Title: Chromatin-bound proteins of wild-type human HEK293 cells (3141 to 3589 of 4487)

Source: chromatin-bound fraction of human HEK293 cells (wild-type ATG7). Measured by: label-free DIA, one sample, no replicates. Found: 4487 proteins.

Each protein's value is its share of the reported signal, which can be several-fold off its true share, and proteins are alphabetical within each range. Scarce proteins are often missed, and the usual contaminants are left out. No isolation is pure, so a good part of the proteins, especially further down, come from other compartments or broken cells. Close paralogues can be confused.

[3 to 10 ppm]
ABCB10: usual location: mitochondrion; ABCB7: usual location: mitochondrion; ACAT1: usual location: mitochondrion; ACLY: usual location: cytoplasm and cytosol; ACSL3: usual location: mitochondrion and peroxisome; ACTR1A: usual location: cytoplasm and cytoskeleton; ADGRL2: usual location: postsynaptic cell membrane; AGAP1: usual location: cytoplasm; AGO2: usual location: cytoplasm and p-body; AGPAT3: usual location: endoplasmic reticulum and nucleus; AHR: usual location: cytoplasm and nucleus; ALG10: usual location: endoplasmic reticulum; ALG10B: usual location: endoplasmic reticulum; ALG13: usual location: endoplasmic reticulum; ALG14: usual location: endoplasmic reticulum; AMER1: usual location: cytoplasm and cell membrane; AMFR: usual location: endoplasmic reticulum; ANAPC16: usual location: cytoplasm and nucleus; ANGEL2; ANKLE2: usual location: endoplasmic reticulum.
ANKRD28: usual location: nucleus and nucleoplasm; ANP32A: usual location: nucleus and cytoplasm; ANP32E: usual location: cytoplasm and nucleus; AP1B1: usual location: Golgi and cytoplasmic vesicle; ARHGAP26: usual location: endosome membrane and cytoplasm; ARHGEF11: usual location: cytoplasm and membrane; ARL14EP: usual location: cytoplasm; ARL6IP5: usual location: endoplasmic reticulum and cell membrane; ARMC8: usual location: nucleus and cytoplasm; ARMCX3: usual location: mitochondrion and cytoplasm; ASB7; ASF1B: usual location: nucleus and cytoplasm; ATF6: usual location: endoplasmic reticulum and Golgi; ATIC: usual location: cytoplasm and cytosol; ATP2C1: usual location: Golgi; ATP6V0A2: usual location: cell membrane and endosome membrane; ATP6V1C1: usual location: cytoplasmic vesicle and secretory vesicle; ATXN1L: usual location: nucleus and cell projection; ATXN7L1; AUP1: usual location: endoplasmic reticulum and lipid droplet.
BAG3: usual location: nucleus and cytoplasm; BAG5; BAG6: usual location: cytoplasm and cytosol; BAIAP2: usual location: cytoplasm and membrane; BBS4: usual location: cytoplasm and cytoskeleton; BCKDHA: usual location: mitochondrion; BCKDHB: usual location: mitochondrion; BCL2L2: usual location: mitochondrion; BCR: usual location: postsynaptic density and cell projection; BLVRA: usual location: cytoplasm and cytosol; CADM4: usual location: membrane; CAPNS1: usual location: cytoplasm and cell membrane; CARM1: usual location: nucleus and cytoplasm; CARS1: usual location: cytoplasm; CASC3: usual location: cytoplasm and perinuclear region; CCDC12; CCDC127; CCDC174: usual location: nucleus; CCDC51: usual location: mitochondrion; CCDC8: usual location: cytoplasm and cytoskeleton.
CCDC85C: usual location: cell junction and tight junction; CCP110: usual location: cytoplasm and cytoskeleton; CDC7: usual location: nucleus; CDK10: usual location: cytoplasm and cytoskeleton; CEMIP2: usual location: cell membrane; CENATAC: usual location: cytoplasm and cytoskeleton; CEP152: usual location: cytoplasm and cytoskeleton; CEP57: usual location: nucleus and cytoplasm; CEP76: usual location: cytoplasm and cytoskeleton; CHID1: usual location: secreted and lysosome; CIBAR1: usual location: cytoplasm and cytoskeleton; CISD2: usual location: endoplasmic reticulum and mitochondrion; CKMT1A: usual location: mitochondrion; CLASP2: usual location: cytoplasm and cytoskeleton; CLIC1: usual location: nucleus and cytoplasm; CNOT11: usual location: cytoplasm and nucleus; COP1: usual location: nucleus and cytoplasm; COPS3: usual location: cytoplasm and nucleus; CRKL; CSNK1E: usual location: cytoplasm and nucleus.
CSRP2: usual location: nucleus; CTDSP1: usual location: nucleus; CTPS1: usual location: cytoplasm and cytosol; CTSD: usual location: lysosome and melanosome; DACH2: usual location: nucleus; DBF4: usual location: nucleus; DCP2: usual location: cytoplasm and p-body; DCUN1D3: usual location: cell membrane and cytoplasm; DECR2: usual location: peroxisome; DEDD: usual location: cytoplasm and nucleus; DEGS1: usual location: mitochondrion and endoplasmic reticulum; DGCR6: usual location: nucleus; DGKE: usual location: membrane and cytoplasm; DIP2B: usual location: cell projection and dendrite; DIP2C; DIXDC1: usual location: cell junction and focal adhesion; DLD: usual location: mitochondrion and nucleus; DNAJC19: usual location: mitochondrion; DOCK6: usual location: cytoplasm and perinuclear region; DTL: usual location: nucleus and cytoplasm.
DTNA: usual location: cytoplasm and synapse; DTNB: usual location: cytoplasm and postsynaptic density; DUS3L; DVL1: usual location: cell membrane and cytoplasm; DVL1P1: usual location: cytoplasm; ECI2: usual location: mitochondrion and peroxisome; EIF4A2; ELAC2: usual location: mitochondrion and nucleus; ELF1: usual location: nucleus; ELP1: usual location: cytoplasm and nucleus; EMC9: usual location: endoplasmic reticulum; EME1: usual location: nucleus and nucleolus; EN2: usual location: nucleus; ERG28: usual location: endoplasmic reticulum; ERGIC1: usual location: endoplasmic reticulum and Golgi; ESRP2: usual location: nucleus; EXO1: usual location: nucleus; EYA3: usual location: cytoplasm and nucleus; FAM120B: usual location: nucleus; FAM171A1: usual location: cell membrane.
FAM20B: usual location: Golgi; FAM3C: usual location: secreted and cytoplasmic vesicle; FAM76A; FEM1B: usual location: cytoplasm and nucleus; FGD4: usual location: cytoplasm and cytoskeleton; FIZ1: usual location: cytoplasm and nucleus; FNDC3A: usual location: Golgi; FOXF2: usual location: nucleus; FRA10AC1: usual location: nucleus; FRMD6: usual location: cytoplasm and cell membrane; FRS2: usual location: endomembrane system; FYTTD1: usual location: nucleus and nucleoplasm; GART; GATA2: usual location: nucleus; GEMIN7: usual location: nucleus and nucleoplasm; GGH: usual location: secreted and extracellular space; GID8: usual location: cytoplasm and nucleus; GLRX3: usual location: cytoplasm and cytosol; GMFB; GOLIM4: usual location: Golgi and endosome membrane.
GOPC: usual location: cytoplasm and Golgi; GORASP2: usual location: Golgi and endoplasmic reticulum; GPAA1: usual location: endoplasmic reticulum; GPAM: usual location: mitochondrion; GPATCH11: usual location: chromosome and centromere; GPRC5C: usual location: cell membrane and cytoplasmic vesicle membrane; GPS2: usual location: nucleus and mitochondrion; GPX8: usual location: membrane; GSN: usual location: cytoplasm and cytoskeleton; GTF2E2: usual location: nucleus; GTF2F1: usual location: nucleus; GTPBP1: usual location: cytoplasm; GTPBP10: usual location: nucleus and nucleolus; GTPBP6; GTPBP8; HAT1: usual location: nucleus and mitochondrion; HCCS: usual location: mitochondrion and membrane; HELZ: usual location: nucleus; HLA-C: usual location: cell membrane and endoplasmic reticulum; HMBOX1: usual location: nucleus and cytoplasm.
HOXA11: usual location: nucleus; HOXA5: usual location: nucleus; HOXC13: usual location: nucleus; HSPA12A: usual location: cytoplasm and nucleus; HYCC2: usual location: cytoplasm and cytosol; HYOU1: usual location: endoplasmic reticulum; INO80D: usual location: nucleus; IQSEC1: usual location: cytoplasm and nucleus; ITGB4: usual location: cell membrane and cell junction; ITPKA: usual location: cytoplasm and cytoskeleton; ITPR1: usual location: endoplasmic reticulum and cytoplasmic vesicle; JAK1: usual location: endomembrane system; JMJD6: usual location: nucleus and nucleoplasm; JPH1: usual location: cell membrane and endoplasmic reticulum; JRKL: usual location: nucleus; KAT2B: usual location: nucleus and cytoplasm; KATNA1: usual location: cytoplasm and midbody; KDM7A: usual location: nucleus; KHDRBS2: usual location: nucleus; KIAA1549: usual location: membrane and cell projection.
KIAA2013: usual location: membrane; KIF4B: usual location: nucleus and cytoplasm; KLF13: usual location: nucleus; KLF3: usual location: nucleus; KLF5: usual location: nucleus; KLHL13; KMT2E: usual location: chromosome and cytoplasm; L3MBTL4: usual location: nucleus; LAMA1: usual location: secreted and extracellular space; LAMA5: usual location: secreted and extracellular space; LANCL2: usual location: nucleus and cytoplasm; LARP4B: usual location: cytoplasm and cytosol; LCORL: usual location: nucleus; LIN37; LONRF2; LRCH1: usual location: cytoplasm; LRRC7: usual location: cytoplasm and postsynaptic density; LRRC8E: usual location: cell membrane and endoplasmic reticulum; LSM11: usual location: nucleus; MAEA: usual location: cytoplasm and nucleus.
MAN1A2: usual location: Golgi; MANF: usual location: secreted and endoplasmic reticulum; MAP9: usual location: cytoplasm and cytoskeleton; MAPK1: usual location: cytoplasm and cytoskeleton; MARCHF5: usual location: mitochondrion and endoplasmic reticulum; MAT2A; MBD6: usual location: nucleus and chromosome; MBOAT2: usual location: endoplasmic reticulum; MDH1: usual location: cytoplasm and cytosol; MEAK7: usual location: membrane and cytoplasm; MED18: usual location: nucleus; MED29: usual location: nucleus; MEF2D: usual location: nucleus; MEIS2: usual location: nucleus and cytoplasm; METAP2: usual location: cytoplasm; MGST2: usual location: endoplasmic reticulum and microsome membrane; MICOS13: usual location: mitochondrion; MKLN1: usual location: cytoplasm and cytosol; MPDU1: usual location: membrane; MPZL1: usual location: membrane.
MRPL1: usual location: mitochondrion; MRPL23: usual location: mitochondrion; MRPS10: usual location: mitochondrion; MRPS18B: usual location: mitochondrion; MRPS18C: usual location: mitochondrion; MRPS5: usual location: mitochondrion; MSANTD2; MT-ND1: usual location: mitochondrion; MTCL2: usual location: cytoplasm and cytoskeleton; MTFP1: usual location: mitochondrion; MTIF2: usual location: mitochondrion; MTX1: usual location: membrane and mitochondrion; MYNN: usual location: nucleus; MYO19: usual location: mitochondrion and cytoplasm; MYO5A; NAA10: usual location: cytoplasm and nucleus; NABP1: usual location: nucleus; NABP2: usual location: nucleus; NCKAP1: usual location: cell membrane and cell projection; NCSTN: usual location: membrane and cytoplasmic vesicle membrane.
NDUFAB1: usual location: mitochondrion; NEK2: usual location: nucleus and nucleolus; NEMF: usual location: cytoplasm and cytosol; NFIA: usual location: nucleus; NMNAT1: usual location: nucleus; NOL4L; NOP10: usual location: nucleus and nucleolus; NOS1AP: usual location: cell projection and filopodium; NOTCH2: usual location: cell membrane and nucleus; NPC1: usual location: late endosome membrane and lysosome; NPEPPS: usual location: cytoplasm and cytosol; NPTN: usual location: cell membrane and postsynaptic density; NR2C1: usual location: nucleus and pml body; NRP1: usual location: secreted and mitochondrion; NSF: usual location: cytoplasm; NUDC: usual location: cytoplasm and cytoskeleton; OAT: usual location: mitochondrion; P4HA2: usual location: endoplasmic reticulum; PALM3: usual location: cytoplasm and cell membrane; PCDH10: usual location: cell membrane.
PCMT1: usual location: cytoplasm and cytosol; PDIA4: usual location: endoplasmic reticulum and melanosome; PDK1: usual location: mitochondrion; PDPK1: usual location: cytoplasm and nucleus; PDPK2P: usual location: cytoplasm and membrane; PEX5: usual location: cytoplasm and cytosol; PFDN6; PFKP: usual location: cytoplasm; PHLDB2: usual location: cytoplasm and cell cortex; PIEZO1: usual location: endoplasmic reticulum and cell membrane; PIGK: usual location: endoplasmic reticulum; PIGS: usual location: endoplasmic reticulum; PIH1D1: usual location: nucleus; PIK3R3; PIN1: usual location: nucleus and cytoplasm; PIN4: usual location: nucleus and nucleolus; PKN2: usual location: cytoplasm and nucleus; PKN3: usual location: nucleus and cytoplasm; PLD2: usual location: cell membrane; PLD3: usual location: endoplasmic reticulum and lysosome.
PLEKHA1: usual location: cytoplasm and cell membrane; PLEKHA5: usual location: cytoplasm; PLEKHJ1; PLOD3: usual location: rough endoplasmic reticulum and endoplasmic reticulum; PNMA1: usual location: nucleus and nucleolus; POC1A: usual location: cytoplasm and cytoskeleton; POLE4: usual location: nucleus; POLR3G: usual location: nucleus and cytoplasm; POLR3K: usual location: nucleus; PPFIBP1: usual location: cytoplasm and cell cortex; PPIF: usual location: mitochondrion; PPP2R5A: usual location: cytoplasm and nucleus; PPP3CA: usual location: cytoplasm and cell membrane; PPP4C: usual location: cytoplasm and nucleus; PPP6R1: usual location: cytoplasm; PPP6R3: usual location: cytoplasm and nucleus; PRKAR2B: usual location: cytoplasm and cell membrane; PRORP: usual location: mitochondrion; PROSER1; PSAT1.
PSMA2: usual location: cytoplasm and nucleus; PSMB5: usual location: cytoplasm and nucleus; PSMB6: usual location: cytoplasm and nucleus; PSMD14; PSMD7; PTK7: usual location: membrane and cell junction; PTP4A1: usual location: cell membrane and early endosome; PTRH1; PUS1: usual location: mitochondrion and nucleus; PUSL1; QPCTL: usual location: Golgi; RAB12: usual location: recycling endosome membrane and lysosome; RAB1A: usual location: Golgi and endoplasmic reticulum; RAB1B: usual location: cytoplasm and membrane; RAB32: usual location: mitochondrion and cytoplasmic vesicle; RANBP6: usual location: cytoplasm and nucleus; RASSF8; RBAK: usual location: nucleus; RBM38: usual location: cytoplasm and cytosol; RCC1L: usual location: mitochondrion.
REV1: usual location: nucleus; RGPD5: usual location: cytoplasm; RNASEH2B: usual location: nucleus; RPAP3; RPP14: usual location: nucleus and nucleolus; RPTOR: usual location: lysosome and cytoplasm; RPUSD4: usual location: mitochondrion and nucleus; RTN4RL2: usual location: cell membrane and membrane raft; RUNX3: usual location: nucleus and cytoplasm; SAR1A: usual location: endoplasmic reticulum and Golgi; SARM1: usual location: cytoplasm and cell projection; SEC11C: usual location: endoplasmic reticulum; SEC16A: usual location: endoplasmic reticulum and Golgi; SEMA4C: usual location: postsynaptic density membrane and cytoplasmic vesicle; SENP5: usual location: nucleus and nucleolus; SEPTIN2: usual location: cytoplasm and cytoskeleton; SEPTIN7: usual location: cytoplasm and chromosome; SERPINE2: usual location: secreted and extracellular space; SIGMAR1: usual location: nucleus and cytoplasmic vesicle; SIPA1: usual location: nucleus and cytoplasm.
SLAIN1: usual location: cytoplasm and cytoskeleton; SLC16A1: usual location: cell membrane and basolateral cell membrane; SLC25A20: usual location: mitochondrion; SLC27A2: usual location: endoplasmic reticulum and peroxisome; SLC30A7: usual location: Golgi and cytoplasmic vesicle; SLC4A1: usual location: cell membrane and basolateral cell membrane; SLC5A6: usual location: cell membrane and apical cell membrane; SLF1: usual location: nucleus and cytoplasm; SLFN11: usual location: nucleus and chromosome; SMAD3: usual location: cytoplasm and nucleus; SMARCAL1: usual location: nucleus; SNAPC4: usual location: nucleus; SNRNP35: usual location: nucleus; SNX11: usual location: cell membrane and endosome; SNX18: usual location: endomembrane system and endosome membrane; SP110: usual location: nucleus; SPATS2: usual location: cytoplasm; SPIN4: usual location: cytoplasm and nucleus; SPOPL: usual location: nucleus; SPTY2D1: usual location: nucleus and nucleolus.
SRC: usual location: cell membrane and mitochondrion; SRM; SRP19: usual location: cytoplasm and nucleus; SS18L1: usual location: nucleus and chromosome; SSBP4: usual location: nucleus; STIM1: usual location: cell membrane and endoplasmic reticulum; STK26: usual location: cytoplasm and Golgi; STK3: usual location: cytoplasm and nucleus; STX8: usual location: membrane; SUFU: usual location: cytoplasm and nucleus; SUPT7L: usual location: nucleus; SYNGR2: usual location: cytoplasmic vesicle membrane and cytoplasmic vesicle; TACC1: usual location: cytoplasm and nucleus; TAF1A: usual location: nucleus and nucleolus; TBC1D31: usual location: cytoplasm and cytoskeleton; TBX2: usual location: nucleus; TBX3: usual location: nucleus; TEAD4: usual location: nucleus; TEX30; TFB2M: usual location: mitochondrion.
THAP1: usual location: nucleus and nucleoplasm; THAP11: usual location: nucleus and cytoplasm; TIGD1: usual location: nucleus; TINF2: usual location: nucleus and chromosome; TIPIN: usual location: cytoplasm and nucleus; TLK2: usual location: nucleus and nucleoplasm; TLN1: usual location: cell projection and ruffle membrane; TM9SF1: usual location: lysosome and cytoplasmic vesicle; TMEM11: usual location: mitochondrion; TMEM126A: usual location: mitochondrion; TMEM165: usual location: Golgi; TMEM94: usual location: endoplasmic reticulum; TOP3B; TRAF3IP1: usual location: cytoplasm and cytoskeleton; TRAIP: usual location: nucleus and nucleoplasm; TRAM1: usual location: endoplasmic reticulum; TRIP4: usual location: nucleus and cytoplasm; TRMT61A: usual location: nucleus; TSHZ1: usual location: nucleus; TTC7A: usual location: cytoplasm and cell membrane.
TWF1: usual location: cytoplasm and cytoskeleton; TWF2: usual location: cytoplasm and cytoskeleton; TXNDC5: usual location: endoplasmic reticulum; UBAC2: usual location: endoplasmic reticulum; UBE2G2: usual location: endoplasmic reticulum and lipid droplet; UBE2N: usual location: nucleus and cytoplasm; UBE2S; UBQLN2: usual location: cytoplasm and nucleus; UBR7; UQCC1: usual location: mitochondrion and cytoplasmic vesicle; URI1: usual location: nucleus and cytoplasm; USP5: usual location: cytoplasm and stress granule; USP54; USP9Y; UXT: usual location: cytoplasm and nucleus; VBP1: usual location: cytoplasm and nucleus; VCL: usual location: cell membrane and cell junction; VPS26A: usual location: cytoplasm and endosome membrane; VPS28: usual location: cell membrane and late endosome membrane; VPS35: usual location: cytoplasm and membrane.
WDR11: usual location: cytoplasm and cytoskeleton; WDR20: usual location: cytoplasm and nucleus; WDR35: usual location: cytoplasm and cytoskeleton; WWP2: usual location: nucleus; YIF1A: usual location: endoplasmic reticulum and Golgi; YTHDF1: usual location: cytoplasm and p-body; ZBTB1: usual location: nucleus and nucleoplasm; ZBTB34: usual location: nucleus; ZBTB48: usual location: nucleus and chromosome; ZC3H7A: usual location: nucleus; ZCCHC10; ZCCHC7: usual location: nucleus and nucleolus; ZFP62: usual location: nucleus; ZFPL1: usual location: Golgi; ZIC5: usual location: nucleus; ZNF217: usual location: nucleus; ZNF250: usual location: nucleus; ZNF296: usual location: nucleus; ZNF3: usual location: nucleus; ZNF569: usual location: nucleus.
ZNF597: usual location: nucleus; ZNF639: usual location: nucleus; ZNF653: usual location: nucleus; ZNF701: usual location: nucleus; ZNF710: usual location: nucleus; ZNF791: usual location: nucleus; ZNF850: usual location: nucleus; ZSCAN26: usual location: nucleus; ZSCAN5A: usual location: nucleus.